Title: Pseudomonas aeruginosa amgR – DNA-binding dual transcriptional regulator OmpR

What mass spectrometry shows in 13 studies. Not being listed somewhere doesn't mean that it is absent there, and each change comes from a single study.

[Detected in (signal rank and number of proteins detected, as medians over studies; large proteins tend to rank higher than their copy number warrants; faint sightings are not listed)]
• cultured cells (Pseudomonas aeruginosa with Pseudomonas phage WCHPA-P1)  rank 590 of 3400 (1 study)
• cultured cells  rank 580 of 2900 (10 studies, middle half 390 to 750)
• cultured cells (Pseudomonas aeruginosa with Pseudomonas phage phiKZ)  rank 830 of 3000 (2 studies, 680 to 980)
• intracellular in epithelial cells (Pseudomonas aeruginosa with Homo sapiens)  rank 1200 of 4200 (1 study)

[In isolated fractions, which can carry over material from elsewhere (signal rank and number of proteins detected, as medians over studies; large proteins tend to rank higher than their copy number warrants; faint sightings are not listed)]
• cultured cells, soluble fraction  rank 650 of 2200 (1 study)

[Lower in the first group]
• Pseudomonas aeruginosa clinical isolate LESB58 grown in cation-adjusted Mueller-Hinton broth | carbenicillin (4 h) vs untreated 4 h control | 1.5× (n=4)
• Pseudomonas aeruginosa cultured in LB medium to early stationary phase | oxaborole-resistant mutant 5 vs wild type | 1.7× (n=4)
• Pseudomonas aeruginosa cultured in LB medium to early stationary phase | oxaborole-resistant mutant 7 vs wild type | 2× (n=4)
• Pseudomonas aeruginosa cultured in LB medium to early stationary phase | oxaborole-resistant mutant 10 vs wild type | 1.7× (n=4)